Streptomyces coelicolor Large ribosomal subunit protein bL9 (rplI)

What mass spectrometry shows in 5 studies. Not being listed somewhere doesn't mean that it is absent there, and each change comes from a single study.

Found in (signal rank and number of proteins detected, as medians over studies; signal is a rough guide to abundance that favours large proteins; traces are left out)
- cultured cells; #120 of 1900 (4 studies, 32 to 330)

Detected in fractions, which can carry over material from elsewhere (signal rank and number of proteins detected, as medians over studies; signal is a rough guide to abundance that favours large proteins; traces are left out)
- cultured cells, 70S ribosome fraction; #4 of 390 (1 study)

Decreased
- 65 h vs 33 h after inoculation (after vs before phosphate depletion) [mycelium of Streptomyces coelicolor M1152 from batch fermentations]: 2x (n=3)